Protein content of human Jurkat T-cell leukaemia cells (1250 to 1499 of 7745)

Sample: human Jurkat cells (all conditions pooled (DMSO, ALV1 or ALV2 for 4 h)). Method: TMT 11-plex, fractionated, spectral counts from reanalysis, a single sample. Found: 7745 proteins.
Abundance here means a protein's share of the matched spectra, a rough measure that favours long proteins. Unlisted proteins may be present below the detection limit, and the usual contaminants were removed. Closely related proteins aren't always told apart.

1250. ADSS2, Adenylosuccinate synthetase isozyme 2 | 0.02%
1251. IDH3A, Isocitrate dehydrogenase [NAD] subunit alpha, mitochondrial | 0.02%
1252. RPS17, Small ribosomal subunit protein eS17 | 0.02%
1253. ZNF318, Zinc finger protein 318 | 0.02%
1254. ELOC, Elongin-C | 0.02%
1255. ADAM10, Disintegrin and metalloproteinase domain-containing protein 10 | 0.02%
1256. OGT, UDP-N-acetylglucosamine--peptide N-acetylglucosaminyltransferase 110 kDa subunit | 0.02%
1257. DHX38, Pre-mRNA-splicing factor ATP-dependent RNA helicase PRP16 | 0.02%
1258. CHTF18, Chromosome transmission fidelity protein 18 homolog | 0.02%
1259. RBM3, RNA-binding protein 3 | 0.02%
1260. CPT1A, Carnitine O-palmitoyltransferase 1, liver isoform | 0.02%
1261. BSG, Basigin | 0.02%
1262. TOR1AIP1, Torsin-1A-interacting protein 1 | 0.02%
1263. PYCR2, Pyrroline-5-carboxylate reductase 2 | 0.02%
1264. BCAS2, Pre-mRNA-splicing factor SPF27 | 0.02%
1265. WDR48, WD repeat-containing protein 48 | 0.02%
1266. CUL4A, Cullin-4A | 0.02%
1267. CASP8AP2, CASP8-associated protein 2 | 0.02%
1268. TASOR2, Protein TASOR 2 | 0.02%
1269. USP39, Ubiquitin carboxyl-terminal hydrolase 39 | 0.02%
1270. ATP6V1E1, V-type proton ATPase subunit E 1 | 0.02%
1271. XRCC1, DNA repair protein XRCC1 | 0.02%
1272. CSNK2B, Casein kinase II subunit beta | 0.02%
1273. GNL3, Guanine nucleotide-binding protein-like 3 | 0.02%
1274. SMARCD2, SWI/SNF-related matrix-associated actin-dependent regulator of chromatin subfamily D member 2 | 0.02%
1275. TERF2IP, Telomeric repeat-binding factor 2-interacting protein 1 | 0.02%
1276. APPL1, DCC-interacting protein 13-alpha | 0.02%
1277. HEATR5B, HEAT repeat-containing protein 5B | 0.02%
1278. TOMM70, Mitochondrial import receptor subunit TOM70 | 0.02%
1279. CHD2, Chromodomain-helicase-DNA-binding protein 2 | 0.02%
1280. BYSL, Bystin | 0.02%
1281. APEX1, DNA repair nuclease/redox regulator APEX1 | 0.02%
1282. BICD1, Protein bicaudal D homolog 1 | 0.02%
1283. CTSD, Cathepsin D | 0.02%
1284. ANAPC7, Anaphase-promoting complex subunit 7 | 0.02%
1285. ERAP2, Endoplasmic reticulum aminopeptidase 2 | 0.019%
1286. APBB1IP, Amyloid beta A4 precursor protein-binding family B member 1-interacting protein | 0.019%
1287. NAA10, N-alpha-acetyltransferase 10 | 0.019%
1288. RUFY1, RUN and FYVE domain-containing protein 1 | 0.019%
1289. RPL37A, Large ribosomal subunit protein eL43 | 0.019%
1290. NOL10, Nucleolar protein 10 | 0.019%
1291. AHCYL1, S-adenosylhomocysteine hydrolase-like protein 1 | 0.019%
1292. NUFIP2, FMR1-interacting protein NUFIP2 | 0.019%
1293. CMTR1, Cap-specific mRNA (nucleoside-2'-O-)-methyltransferase 1 | 0.019%
1294. CSTF2, Cleavage stimulation factor subunit 2 | 0.019%
1295. IDH1, Isocitrate dehydrogenase [NADP] cytoplasmic | 0.019%
1296. BCAP31, B-cell receptor-associated protein 31 | 0.019%
1297. WDR70, WD repeat-containing protein 70 | 0.019%
1298. GRIPAP1, GRIP1-associated protein 1 | 0.019%
1299. PRRC2B, Protein PRRC2B | 0.019%
1300. PRPF31, U4/U6 small nuclear ribonucleoprotein Prp31 | 0.019%
1301. DBNL, Drebrin-like protein | 0.019%
1302. CRNKL1, Crooked neck-like protein 1 | 0.019%
1303. CLINT1, Clathrin interactor 1 | 0.019%
1304. BCL11B, B-cell lymphoma/leukemia 11B | 0.019%
1305. UBAP2, Ubiquitin-associated protein 2 | 0.019%
1306. SERPINB8, Serpin B8 | 0.019%
1307. KDM5C, Lysine-specific demethylase 5C | 0.019%
1308. CNTRL, Centriolin | 0.019%
1309. CSTF3, Cleavage stimulation factor subunit 3 | 0.019%
1310. UBR7, Putative E3 ubiquitin-protein ligase UBR7 | 0.019%
1311. DLGAP5, Disks large-associated protein 5 | 0.019%
1312. DEF6, Differentially expressed in FDCP 6 homolog | 0.019%
1313. RANBP3, Ran-binding protein 3 | 0.019%
1314. RASAL3, RAS protein activator like-3 | 0.019%
1315. DIAPH2, Protein diaphanous homolog 2 | 0.019%
1316. MRTO4, mRNA turnover protein 4 homolog | 0.019%
1317. RPTOR, Regulatory-associated protein of mTOR | 0.019%
1318. ARPC5, Actin-related protein 2/3 complex subunit 5 | 0.019%
1319. SIPA1L1, Signal-induced proliferation-associated 1-like protein 1 | 0.019%
1320. GSS, Glutathione synthetase | 0.019%
1321. CAMK4, Calcium/calmodulin-dependent protein kinase type IV | 0.019%
1322. GIT1, ARF GTPase-activating protein GIT1 | 0.019%
1323. PACSIN2, Protein kinase C and casein kinase substrate in neurons protein 2 | 0.019%
1324. ETFB, Electron transfer flavoprotein subunit beta | 0.019%
1325. SEPTIN6, Septin-6 | 0.019%
1326. CELF2, CUGBP Elav-like family member 2 | 0.019%
1327. MAT2B, Methionine adenosyltransferase 2 subunit beta | 0.019%
1328. UQCRC2, Cytochrome b-c1 complex subunit 2, mitochondrial | 0.019%
1329. SRI, Sorcin | 0.019%
1330. PPIP5K2, Inositol hexakisphosphate and diphosphoinositol-pentakisphosphate kinase 2 | 0.019%
1331. YTHDF2, YTH domain-containing family protein 2 | 0.019%
1332. RPL28, Large ribosomal subunit protein eL28 | 0.019%
1333. TUBG1, Tubulin gamma-1 chain | 0.019%
1334. MYO9B, Unconventional myosin-IXb | 0.019%
1335. LTN1, E3 ubiquitin-protein ligase listerin | 0.019%
1336. PELP1, Proline-, glutamic acid- and leucine-rich protein 1 | 0.019%
1337. AP2A2, AP-2 complex subunit alpha-2 | 0.019%
1338. PRKAA1, 5'-AMP-activated protein kinase catalytic subunit alpha-1 | 0.019%
1339. NUP85, Nuclear pore complex protein Nup85 | 0.019%
1340. SSH2, Protein phosphatase Slingshot homolog 2 | 0.019%
1341. MYO7B, Unconventional myosin-VIIb | 0.019%
1342. TXLNA, Alpha-taxilin | 0.019%
1343. AAK1, AP2-associated protein kinase 1 | 0.019%
1344. RPL36, Large ribosomal subunit protein eL36 | 0.019%
1345. ACAT2, Acetyl-CoA acetyltransferase, cytosolic | 0.019%
1346. CDC42BPA, Serine/threonine-protein kinase MRCK alpha | 0.019%
1347. FXR2, RNA-binding protein FXR2 | 0.019%
1348. SLC4A1AP, Kanadaptin | 0.019%
1349. SMG6, Telomerase-binding protein EST1A | 0.019%
1350. PTK2B, Protein-tyrosine kinase 2-beta | 0.019%
1351. SORL1, Sortilin-related receptor | 0.019%
1352. URB2, Unhealthy ribosome biogenesis protein 2 homolog | 0.019%
1353. PPWD1, Peptidylprolyl isomerase domain and WD repeat-containing protein 1 | 0.019%
1354. PKN1, Serine/threonine-protein kinase N1 | 0.019%
1355. USP15, Ubiquitin carboxyl-terminal hydrolase 15 | 0.019%
1356. RBM6, RNA-binding protein 6 | 0.019%
1357. CEP135, Centrosomal protein of 135 kDa | 0.019%
1358. RPIA, Ribose-5-phosphate isomerase | 0.019%
1359. USP48, Ubiquitin carboxyl-terminal hydrolase 48 | 0.019%
1360. PLIN3, Perilipin-3 | 0.019%
1361. IPO7, Importin-7 | 0.019%
1362. HERC4, Probable E3 ubiquitin-protein ligase HERC4 | 0.019%
1363. CWC22, Pre-mRNA-splicing factor CWC22 homolog | 0.019%
1364. DNAJC2, DnaJ homolog subfamily C member 2 | 0.019%
1365. MMS19, MMS19 nucleotide excision repair protein homolog | 0.019%
1366. NUCB2, Nucleobindin-2 | 0.019%
1367. ARHGEF18, Rho guanine nucleotide exchange factor 18 | 0.019%
1368. NEK7, Serine/threonine-protein kinase Nek7 | 0.019%
1369. ARHGAP4, Rho GTPase-activating protein 4 | 0.019%
1370. AIP, AH receptor-interacting protein | 0.019%
1371. TTC1, Tetratricopeptide repeat protein 1 | 0.019%
1372. H2BC26, Histone H2B type 3-B | 0.019%
1373. RO60, RNA-binding protein RO60 | 0.019%
1374. RBM12B, RNA-binding protein 12B | 0.019%
1375. VPS11, Vacuolar protein sorting-associated protein 11 homolog | 0.019%
1376. ASNS, Asparagine synthetase [glutamine-hydrolyzing] | 0.019%
1377. DDX60, Probable ATP-dependent RNA helicase DDX60 | 0.019%
1378. SMARCE1, SWI/SNF-related matrix-associated actin-dependent regulator of chromatin subfamily E member 1 | 0.019%
1379. ARHGAP35, Rho GTPase-activating protein 35 | 0.019%
1380. DOCK11, Dedicator of cytokinesis protein 11 | 0.019%
1381. SLC25A3, Solute carrier family 25 member 3 | 0.019%
1382. OSBPL8, Oxysterol-binding protein-related protein 8 | 0.019%
1383. MAGOH, Protein mago nashi homolog | 0.019%
1384. CD2AP, CD2-associated protein | 0.019%
1385. PHB1, Prohibitin 1 | 0.019%
1386. CLSPN, Claspin | 0.019%
1387. NOP2, 28S rRNA (cytosine(4447)-C(5))-methyltransferase | 0.019%
1388. PSMB2, Proteasome subunit beta type-2 | 0.019%
1389. EIF2AK4, eIF-2-alpha kinase GCN2 | 0.019%
1390. LUZP1, Leucine zipper protein 1 | 0.019%
1391. CTNNA1, Catenin alpha-1 | 0.019%
1392. KAT6A, Histone acetyltransferase KAT6A | 0.019%
1393. RPA2, Replication protein A 32 kDa subunit | 0.019%
1394. DDX10, Probable ATP-dependent RNA helicase DDX10 | 0.019%
1395. YWHAB, 14-3-3 protein beta/alpha | 0.019%
1396. ERC1, ELKS/Rab6-interacting/CAST family member 1 | 0.019%
1397. UBQLN1, Ubiquilin-1 | 0.019%
1398. SWAP70, Switch-associated protein 70 | 0.019%
1399. CELF1, CUGBP Elav-like family member 1 | 0.019%
1400. WDR62, WD repeat-containing protein 62 | 0.019%
1401. ZC3H7A, Zinc finger CCCH domain-containing protein 7A | 0.019%
1402. PBK, Lymphokine-activated killer T-cell-originated protein kinase | 0.019%
1403. DDX51, ATP-dependent RNA helicase DDX51 | 0.019%
1404. VCL, Vinculin | 0.019%
1405. CIP2A, Protein CIP2A | 0.019%
1406. RNASEH2B, Ribonuclease H2 subunit B | 0.019%
1407. HK1, Hexokinase-1 | 0.019%
1408. CBL, E3 ubiquitin-protein ligase CBL | 0.018%
1409. RPL18A, Large ribosomal subunit protein eL20 | 0.018%
1410. DCP1A, mRNA-decapping enzyme 1A | 0.018%
1411. FKBP15, FK506-binding protein 15 | 0.018%
1412. VPS33B, Vacuolar protein sorting-associated protein 33B | 0.018%
1413. TBC1D15, TBC1 domain family member 15 | 0.018%
1414. PASK, PAS domain-containing serine/threonine-protein kinase | 0.018%
1415. RBM4B, RNA-binding protein 4B | 0.018%
1416. GOLGA2, Golgin subfamily A member 2 | 0.018%
1417. AKAP8L, A-kinase anchor protein 8-like | 0.018%
1418. FYB1, FYN-binding protein 1 | 0.018%
1419. IPO9, Importin-9 | 0.018%
1420. RPS18, Small ribosomal subunit protein uS13 | 0.018%
1421. PPME1, Protein phosphatase methylesterase 1 | 0.018%
1422. ABCC1, Multidrug resistance-associated protein 1 | 0.018%
1423. KIF23, Kinesin-like protein KIF23 | 0.018%
1424. EXOC5, Exocyst complex component 5 | 0.018%
1425. RPS16, Small ribosomal subunit protein uS9 | 0.018%
1426. SRCAP, Helicase SRCAP | 0.018%
1427. BRD2, Bromodomain-containing protein 2 | 0.018%
1428. AP2M1, AP-2 complex subunit mu | 0.018%
1429. METTL3, N(6)-adenosine-methyltransferase catalytic subunit METTL3 | 0.018%
1430. AKR1A1, Aldo-keto reductase family 1 member A1 | 0.018%
1431. PSME2, Proteasome activator complex subunit 2 | 0.018%
1432. VAPA, Vesicle-associated membrane protein-associated protein A | 0.018%
1433. VAV3, Guanine nucleotide exchange factor VAV3 | 0.018%
1434. RPS6KA1, Ribosomal protein S6 kinase alpha-1 | 0.018%
1435. BRCA1, Breast cancer type 1 susceptibility protein | 0.018%
1436. ILK, Scaffold protein ILK | 0.018%
1437. AKT2, RAC-beta serine/threonine-protein kinase | 0.018%
1438. G3BP2, Ras GTPase-activating protein-binding protein 2 | 0.018%
1439. NOL6, Nucleolar protein 6 | 0.018%
1440. TLE3, Transducin-like enhancer protein 3 | 0.018%
1441. MKLN1, Muskelin | 0.018%
1442. BCR, Breakpoint cluster region protein | 0.018%
1443. KIF13B, Kinesin-like protein KIF13B | 0.018%
1444. RFC1, Replication factor C subunit 1 | 0.018%
1445. GNL1, Guanine nucleotide-binding protein-like 1 | 0.018%
1446. ZFC3H1, Zinc finger C3H1 domain-containing protein | 0.018%
1447. BCL7A, B-cell CLL/lymphoma 7 protein family member A | 0.018%
1448. EXOC2, Exocyst complex component 2 | 0.018%
1449. USP3, Ubiquitin carboxyl-terminal hydrolase 3 | 0.018%
1450. FOCAD, Focadhesin | 0.018%
1451. SKIC2, Superkiller complex protein 2 | 0.018%
1452. HGS, Hepatocyte growth factor-regulated tyrosine kinase substrate | 0.018%
1453. WDR11, WD repeat-containing protein 11 | 0.018%
1454. IGF2BP3, Insulin-like growth factor 2 mRNA-binding protein 3 | 0.018%
1455. DDX19A, ATP-dependent RNA helicase DDX19A | 0.018%
1456. ATP2A3, Sarcoplasmic/endoplasmic reticulum calcium ATPase 3 | 0.018%
1457. ABCD3, ATP-binding cassette sub-family D member 3 | 0.018%
1458. DCTN4, Dynactin subunit 4 | 0.018%
1459. RBBP7, Histone-binding protein RBBP7 | 0.018%
1460. DPYD, Dihydropyrimidine dehydrogenase [NADP(+)] | 0.018%
1461. NFX1, Transcriptional repressor NF-X1 | 0.018%
1462. NDC80, Kinetochore protein NDC80 homolog | 0.018%
1463. AFG3L2, Mitochondrial inner membrane m-AAA protease component AFG3L2 | 0.018%
1464. TMOD3, Tropomodulin-3 | 0.018%
1465. PMPCA, Mitochondrial-processing peptidase subunit alpha | 0.018%
1466. RAD54L2, Helicase ARIP4 | 0.018%
1467. KMT2A, Histone-lysine N-methyltransferase 2A | 0.018%
1468. SRSF9, Serine/arginine-rich splicing factor 9 | 0.018%
1469. NFKB2, Nuclear factor NF-kappa-B p100 subunit | 0.018%
1470. TUBA1C, Tubulin alpha-1C chain | 0.018%
1471. SRSF7, Serine/arginine-rich splicing factor 7 | 0.018%
1472. CC2D1A, Coiled-coil and C2 domain-containing protein 1A | 0.018%
1473. PRPSAP2, Phosphoribosyl pyrophosphate synthase-associated protein 2 | 0.018%
1474. AASDHPPT, L-aminoadipate-semialdehyde dehydrogenase-phosphopantetheinyl transferase | 0.018%
1475. SEC23A, Protein transport protein Sec23A | 0.018%
1476. RBM19, Probable RNA-binding protein 19 | 0.018%
1477. PLS1, Plastin-1 | 0.018%
1478. DNTTIP2, Deoxynucleotidyltransferase terminal-interacting protein 2 | 0.018%
1479. CORO7, Coronin-7 | 0.018%
1480. PRR14L, Protein PRR14L | 0.018%
1481. SEC63, Translocation protein SEC63 homolog | 0.018%
1482. RAB2A, Ras-related protein Rab-2A | 0.018%
1483. LIMA1, LIM domain and actin-binding protein 1 | 0.018%
1484. NCOA5, Nuclear receptor coactivator 5 | 0.018%
1485. PMPCB, Mitochondrial-processing peptidase subunit beta | 0.018%
1486. SQOR, Sulfide:quinone oxidoreductase, mitochondrial | 0.018%
1487. WASHC2C, WASH complex subunit 2C | 0.017%
1488. PHF6, PHD finger protein 6 | 0.017%
1489. KIF22, Kinesin-like protein KIF22 | 0.017%
1490. CROCC, Rootletin | 0.017%
1491. VPS8, Vacuolar protein sorting-associated protein 8 homolog | 0.017%
1492. ATP5F1C, ATP synthase F(1) complex subunit gamma, mitochondrial | 0.017%
1493. TUBGCP3, Gamma-tubulin complex component 3 | 0.017%
1494. RABGGTA, Geranylgeranyl transferase type-2 subunit alpha | 0.017%
1495. GOT1, Aspartate aminotransferase, cytoplasmic | 0.017%
1496. GRWD1, Glutamate-rich WD repeat-containing protein 1 | 0.017%
1497. SIRT1, NAD-dependent protein deacetylase sirtuin-1 | 0.017%
1498. RB1CC1, RB1-inducible coiled-coil protein 1 | 0.017%
1499. EXOC7, Exocyst complex component 7 | 0.017%